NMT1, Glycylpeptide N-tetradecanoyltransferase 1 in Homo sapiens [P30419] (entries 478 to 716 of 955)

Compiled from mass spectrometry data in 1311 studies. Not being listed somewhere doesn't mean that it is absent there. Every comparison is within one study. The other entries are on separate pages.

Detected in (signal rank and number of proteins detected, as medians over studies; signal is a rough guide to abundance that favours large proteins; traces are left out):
- activated CD4+ T cells; no. 1200 of 3400 (1 study)
- articular chondrocytes; no. 1700 of 7200 (1 study)
- IMR-90 cells; no. 1800 of 7500 (1 study)
- SK-MEL-2 cells; no. 1700 of 6600 (1 study)
- colon organoids; no. 1200 of 3300 (3 studies, 1000 to 1800)
- monocyte-derived mature dendritic cells; no. 1300 of 3900 (1 study)
- BT40 cells; no. 1400 of 4600 (1 study)
- podocytes; no. 1100 of 2700 (2 studies, 1000 to 1100)
- HPDE cells; no. 1000 of 2500 (1 study)
- iPSC-derived midbrain dopaminergic neurons; no. 1700 of 6800 (2 studies)
- mature monocyte-derived dendritic cells; no. 1300 of 3800 (1 study)
- AMO-1 cells; no. 1300 of 3900 (2 studies)
- TEX cells; no. 1700 of 6800 (1 study)
- osteosarcoma cells; no. 1700 of 7100 (1 study)
- MCF10A cells; no. 1400 of 4500 (10 studies, middle half 1000 to 1500)
- induced hepatocytes; no. 1600 of 5900 (1 study)
- MOLT-16 cells; no. 1200 of 3400 (1 study)
- ChiPS4 cells; no. 1300 of 3900 (1 study)
- peripheral blood leukemia cells; no. 1600 of 5600 (3 studies, 1500 to 1900)
- paraganglioma; no. 1200 of 3500 (1 study)
- myoblasts (Homo sapiens with Zika virus); no. 1200 of 3300 (1 study)
- HPAC cells; no. 1000 of 2400 (3 studies, 940 to 1200)
- platelets; no. 1200 of 3500 (3 studies, 1100 to 1600)
- osteoblasts; no. 1800 of 7100 (1 study)
- myoblasts; no. 1100 of 2700 (2 studies, 920 to 1200)
- premotor cortex; no. 1300 of 3700 (1 study)
- B cells; no. 1500 of 4900 (2 studies, 1100 to 1800)
- SUIT-2 cells; no. 1000 of 2300 (2 studies, 980 to 1000)
- KM12C cells; no. 1700 of 6800 (1 study)
- iPSC-derived dopaminergic neurons; no. 2000 of 8800 (1 study)
- RPE1 cells; no. 1300 of 3800 (4 studies, 800 to 2200)
- epithelial cells; no. 1100 of 2900 (1 study)
- HPAF-II cells; no. 1300 of 3800 (2 studies, 1200 to 1500)
- CCRF-CEM cells; no. 1300 of 3600 (1 study)
- RPTEC/TERT1 cells; no. 1200 of 3300 (2 studies)
- fibroblasts (Homo sapiens with Human betaherpesvirus 5); no. 1800 of 6900 (1 study)
- BEAS-2B cells; no. 1100 of 2500 (3 studies, 550 to 1900)
- SUM159PT cells; no. 1600 of 5600 (5 studies, 1200 to 2600)
- OMM2.3 cells; no. 1200 of 3300 (1 study)
- C1R cells; no. 1000 of 2200 (1 study)
- hepatic stellate cells; no. 1700 of 6400 (1 study)
- LS174T cells; no. 1500 of 4700 (2 studies, 1100 to 1900)
- bone marrow; no. 1300 of 3800 (2 studies, 980 to 1700)
- OE33 cells; no. 1400 of 4600 (2 studies, 1300 to 1600)
- skeletal muscle myotubes; no. 1300 of 3400 (2 studies, 840 to 1700)
- kidney organoids; no. 1300 of 3800 (2 studies, 1100 to 1600)
- UM-UC-3 cells; no. 1400 of 4100 (2 studies, 790 to 2000)
- leukemic stem/progenitor cells; no. 1900 of 7800 (1 study)
- cultured adipocytes; no. 1700 of 6000 (1 study)
- induced neurons; no. 1600 of 5900 (5 studies, 970 to 2400)
- 786-O cells; no. 940 of 1900 (2 studies, 780 to 1100)
- QH cells; no. 1300 of 3500 (1 study)
- P12-ICHIKAWA cells; no. 1200 of 3300 (1 study)
- CD8+ T cells; no. 1100 of 2600 (3 studies, 1000 to 1400)
- CD34+ bone marrow cells; no. 1400 of 4100 (1 study)
- iPSC-derived microglia; no. 1500 of 4800 (4 studies, 1300 to 2000)
- adrenal medulla; no. 1100 of 2400 (1 study)
- AC16 cells (Homo sapiens with Severe acute respiratory syndrome coronavirus 2); no. 1400 of 4400 (1 study)
- Capan-2 cells; no. 1100 of 2400 (3 studies, 1000 to 1200)
- SQ20B cells; no. 1200 of 3200 (1 study)
- H1975 cells; no. 1200 of 3000 (1 study)
- craniopharyngioma; no. 1300 of 3600 (1 study)
- skin-derived mast cells; no. 1400 of 4100 (1 study)
- HaCaT cells (Homo sapiens with Human alphaherpesvirus 1); no. 1700 of 5800 (1 study)
- colorectal tumor; no. 1400 of 4000 (5 studies, 1200 to 1700)
- pheochromocytoma cells; no. 1300 of 3600 (1 study)
- circulating osteoprogenitor cells; no. 1200 of 2900 (1 study)
- monocytes; no. 1200 of 2900 (4 studies, 1100 to 1500)
- 1321N1 cells; no. 2300 of 11000 (1 study)
- stem cell-derived cerebral organoids; no. 1600 of 5600 (1 study)
- medulloblastoma tumor; no. 2000 of 8300 (1 study)
- MFM223 and MDA-MB-231 cells; no. 1800 of 6900 (1 study)
- diffuse intrinsic pontine glioma cells; no. 1100 of 2600 (1 study)
- lung; no. 1500 of 4700 (7 studies, 330 to 2200)
- melanoma tumor; no. 1200 of 2700 (1 study)
- pleura; no. 1700 of 5500 (1 study)
- LOUCY cells; no. 1300 of 3600 (1 study)
- telencephalic organoids; no. 1700 of 5900 (1 study)
- BT-20 cells; no. 1700 of 6000 (2 studies, 1100 to 2400)
- MCF-7 cells; no. 1600 of 4800 (28 studies, middle half 1300 to 1800)
- monocyte-derived mature dendritic cells (Homo sapiens with Human alphaherpesvirus 2); no. 1400 of 3900 (1 study)
- pancreatic duct-like organoids; no. 1600 of 5200 (2 studies, 1200 to 2100)
- nasal epithelium ALI culture (Homo sapiens with Severe acute respiratory syndrome coronavirus 2); no. 1500 of 4300 (1 study)
- HSB-2 cells; no. 1300 of 3300 (1 study)
- peripheral blood mononuclear cells; no. 1700 of 5900 (5 studies, 1400 to 3200)
- SEM cells; no. 2000 of 8100 (1 study)
- metastatic tumor; no. 1000 of 2100 (1 study)
- Huh-7 Lunet cells; no. 1200 of 2700 (1 study)
- differentiated neurons; no. 1300 of 3200 (1 study)
- internal thoracic artery endothelial cells; no. 1200 of 3000 (1 study)
- 22Rv1 cells; no. 1600 of 5100 (9 studies, middle half 1400 to 2300)
- adrenal gland; no. 1800 of 6300 (3 studies, 1500 to 2200)
- pelvis; no. 1700 of 5400 (1 study)
- granulosa cells; no. 1400 of 4000 (4 studies, 1100 to 1900)
- bladder cancer cell lines; no. 1600 of 4900 (1 study)
- SUIT-2.028 cells; no. 960 of 1700 (1 study)
- medulloblastoma; no. 2000 of 7700 (2 studies, 2000 to 2100)
- SK-N-SH cells (Homo sapiens with West Nile virus); no. 1300 of 3200 (1 study)
- SGBS preadipocytes; no. 1200 of 2600 (1 study)
- blood neutrophils; no. 1500 of 4000 (5 studies, 1300 to 2500)
- CD4+CCR6+ T cells; no. 1600 of 5000 (1 study)
- nasal epithelium ALI culture; no. 1500 of 4300 (1 study)
- giant cell tumor of bone cells; no. 1900 of 7000 (1 study)
- SK-N-SH cells (Homo sapiens with Japanese encephalitis virus); no. 1300 of 3200 (1 study)
- cortical organoids; no. 1600 of 4900 (4 studies, 1500 to 1700)
- kidney tubulointerstitium; no. 1900 of 6800 (1 study)
- BT12 cells; no. 1100 of 2400 (1 study)
- frontal cortex; no. 1400 of 3700 (5 studies, 770 to 2300)
- KARPAS-45 cells; no. 1300 of 3400 (1 study)
- pericytes (Homo sapiens with Human immunodeficiency virus 1 with Severe acute respiratory syndrome coronavirus 2); no. 1900 of 6500 (1 study)
- bone marrow plasma cells; no. 1500 of 3900 (1 study)
- VCaP cells; no. 1900 of 6300 (2 studies, 1000 to 2700)
- mobilized peripheral blood CD34+ cells; no. 2100 of 8300 (1 study)
- synovial membrane; no. 2000 of 7000 (1 study)
- astrocytes; no. 1500 of 4000 (3 studies, 1500 to 2000)
- breast tumor; no. 1600 of 4400 (6 studies, 1000 to 2100)
- 451Lu cells; no. 1500 of 4000 (1 study)
- hepatocytes; no. 1400 of 3500 (7 studies, 1200 to 2000)
- NCI-H929 cells; no. 2200 of 8500 (1 study)
- C-33 A cells; no. 880 of 1400 (1 study)
- hepatocyte spheroids; no. 1300 of 3200 (3 studies, 890 to 1700)
- cartilage chondrocytes; no. 1300 of 3100 (1 study)
- HSC-6 cells; no. 1400 of 3200 (1 study)
- exocrine pancreas parenchyma; no. 1200 of 2500 (1 study)
- iPSC-derived cardiomyocytes; no. 1600 of 4600 (8 studies, middle half 1400 to 2000)
- PEER cells; no. 1400 of 3400 (1 study)
- epidermis; no. 1100 of 2200 (2 studies, 1100 to 1200)
- stem cell-derived cardiomyocyte aggregates; no. 1500 of 4000 (1 study)
- monocyte-derived macrophages; no. 1600 of 4300 (9 studies, middle half 950 to 1700)
- glioblastoma tumor; no. 1300 of 3100 (1 study)
- cerebral cortex; no. 1800 of 5500 (5 studies, 1600 to 2200)
- pericytes (Homo sapiens with Severe acute respiratory syndrome coronavirus 2); no. 1900 of 6500 (1 study)
- CuFi-5 cells; no. 1500 of 3700 (1 study)
- Merkel cell carcinoma xenograft tumor (Homo sapiens with Mus musculus); no. 2500 of 11000 (1 study)
- pancreatic stellate cells; no. 1600 of 4200 (1 study)
- neural stem cell spheroids; no. 1300 of 2600 (1 study)
- AML blasts; no. 1900 of 5800 (2 studies, 1500 to 2200)
- tumor-associated macrophages; no. 1700 of 4700 (2 studies, 770 to 2600)
- hepatocyte-like cells; no. 1400 of 3300 (1 study)
- Hs 766T cells; no. 1200 of 2400 (2 studies, 1100 to 1300)
- LGG275 astrocytoma cells; no. 1800 of 5300 (1 study)
- iPSC-derived neural cells; no. 2200 of 8300 (1 study)
- MKN45 cells; no. 1200 of 2400 (1 study)
- Huh7 cells (Homo sapiens with MERS coronavirus); no. 2000 of 6900 (1 study)
- liver; no. 1700 of 4700 (19 studies, middle half 1400 to 2100)
- neurons; no. 1900 of 5800 (1 study)
- THP-1 macrophages (Homo sapiens with Vaccinia virus); no. 2100 of 7200 (1 study)
- brain; no. 1700 of 4900 (4 studies, 1100 to 2400)
- low-density neutrophils; no. 1400 of 3200 (1 study)
- iPSC-derived cardiac cells; no. 2100 of 6800 (1 study)
- OVSAHO cells; no. 1800 of 5000 (1 study)
- acute myeloid leukemia cells; no. 1600 of 4300 (1 study)
- adipocytes; no. 1500 of 3700 (2 studies, 920 to 2200)
- HepaRG cells; no. 1200 of 2300 (2 studies, 880 to 1600)
- frontal lobe; no. 1400 of 3000 (1 study)
- bronchoalveolar lavage fluid; no. 1100 of 2000 (1 study)
- H292 cells; no. 1000 of 1700 (1 study)
- glioblastoma primary cells; no. 1400 of 3200 (1 study)
- vertebra; no. 1900 of 5700 (1 study)
- AML cells; no. 1900 of 5800 (4 studies, 1400 to 2700)
- mammary xenograft tumor (Homo sapiens with Mus musculus); no. 2300 of 8100 (1 study)
- high-grade glioma; no. 1700 of 4600 (1 study)
- skin mast cells; no. 1400 of 2900 (1 study)
- ALL-SIL cells; no. 1500 of 3300 (1 study)
- heart left ventricle; no. 2100 of 6800 (2 studies, 2000 to 2200)
- myotubes; no. 1300 of 2500 (3 studies, 960 to 1700)
- brainstem organoids; no. 1400 of 3000 (1 study)
- NT2-D1 cells; no. 1800 of 4800 (1 study)
- NLF cells; no. 1500 of 3600 (1 study)
- umbilical cord blood; no. 1200 of 2200 (1 study)
- colon goblet cells; no. 2100 of 6800 (1 study)
- HFF-1 cells (Homo sapiens with Monkeypox virus); no. 1400 of 3000 (1 study)
- esophagus; no. 1800 of 4600 (4 studies, 1100 to 3000)
- bone marrow reticulocytes; no. 1100 of 1700 (1 study)
- cerebellum; no. 1600 of 3500 (4 studies, 1300 to 2400)
- HFFF-TERT fibroblasts (Homo sapiens with human cytomegalovirus); no. 2000 of 5800 (1 study)
- HSMM-C3 cells; no. 1700 of 4100 (1 study)
- urinary bladder; no. 1800 of 4600 (1 study)
- WPMY-1 cells; no. 1500 of 3100 (1 study)
- tonsil; no. 1900 of 5000 (1 study)
- patient-derived glioblastoma cells; no. 1700 of 4100 (1 study)
- hTERT-BJ-5ta fibroblasts; no. 1300 of 2300 (1 study)
- bone marrow mesenchymal stem cells; no. 1700 of 4000 (3 studies, 1100 to 1700)
- SF188 cells; no. 1400 of 2800 (1 study)
- peripheral blood AML blasts; no. 2000 of 5500 (1 study)
- RD cells (Homo sapiens with Enterovirus A71); no. 1400 of 2600 (1 study)
- CD4+ CAR-T cells; no. 2000 of 5100 (1 study)
- lung alveoli; no. 1100 of 1700 (1 study)
- LM2 cells; no. 2400 of 7400 (1 study)
- epidermal keratinocytes; no. 1400 of 2600 (2 studies, 860 to 1900)
- skeletal muscle; no. 1600 of 3200 (5 studies, 890 to 2600)
- esophageal epithelium; no. 1400 of 2500 (1 study)
- SCC-25 cells; no. 1600 of 3300 (1 study)
- cardiac organoids; no. 2000 of 5200 (2 studies, 1800 to 2200)
- hepatic progenitor cells; no. 1600 of 3400 (1 study)
- colon; no. 1800 of 4300 (4 studies, 1400 to 2200)
- jejunal mucosa; no. 2200 of 6400 (1 study)
- SK-N-SH cells; no. 1600 of 3300 (1 study)
- interventricular septum; no. 2100 of 5400 (1 study)
- double-positive cells; no. 2100 of 5800 (1 study)
- lung adenocarcinoma cells; no. 2400 of 7100 (2 studies, 1300 to 3500)
- NBL-S cells; no. 1800 of 3900 (1 study)
- air-liquid interface bronchial epithelial cultures (Homo sapiens with Rhinovirus C); no. 1300 of 1900 (1 study)
- ascending colon; no. 1400 of 2300 (1 study)
- NUGC-4 cells; no. 1400 of 2300 (1 study)
- fibroblastic foci; no. 1500 of 2700 (1 study)
- tear fluid; no. 1600 of 3100 (4 studies, 1500 to 1900)
- adipose tissue mast cells; no. 1600 of 3000 (1 study)
- HFF cells infected with parasites (Toxoplasma gondii with Homo sapiens); no. 1800 of 4000 (1 study)
- amygdala; no. 1200 of 1700 (1 study)
- kidney; no. 1900 of 4200 (4 studies, 1500 to 3900)
- visceral adipose tissue; no. 1400 of 2500 (1 study)
- white matter; no. 1700 of 3600 (3 studies, 1700 to 2300)
- MD55A3 cells; no. 2600 of 7700 (1 study)
- neutrophils; no. 1600 of 2900 (5 studies, 1400 to 1600)
- placenta; no. 1500 of 2500 (1 study)
- intrahepatic cholangiocarcinoma cell lines; no. 1500 of 2700 (1 study)
- ileum; no. 1700 of 3500 (1 study)
- mature monocyte-derived dendritic cells (Homo sapiens with human herpesvirus 2); no. 1800 of 3800 (1 study)
- OV231 cells; no. 2500 of 7200 (1 study)
- sputum; no. 1300 of 1800 (1 study)
- bile duct; no. 2000 of 4600 (1 study)
- SK-BR-3 cells; no. 2200 of 5600 (3 studies, 1600 to 2300)
- H1688 cells; no. 1400 of 2200 (1 study)
- lymph node; no. 1300 of 2000 (1 study)
- RH36 cells; no. 1900 of 4300 (1 study)
- MCF7-TR cells; no. 1700 of 3100 (1 study)
- differentiated neural progenitor cells; no. 2300 of 5900 (1 study)
- pancreatic islets; no. 2000 of 4700 (3 studies, 1200 to 2200)
- HCA2 fibroblasts; no. 1300 of 2000 (1 study)
- kidney cortex; no. 1700 of 3100 (3 studies, 420 to 2100)
- astrocytes (Homo sapiens with Severe acute respiratory syndrome coronavirus 2); no. 2300 of 5600 (1 study)
- peripheral blood leukocytes; no. 1900 of 4100 (1 study)
- skull bone marrow; no. 2000 of 4300 (1 study)
- cortical neurons; no. 1400 of 2200 (1 study)
- LNCaP cells; no. 2500 of 6300 (5 studies, 2300 to 3500)
- BeWo b30 cells; no. 2000 of 4000 (1 study)
- thoracic aorta; no. 2600 of 6800 (1 study)
- uterine fluid; no. 1500 of 2400 (1 study)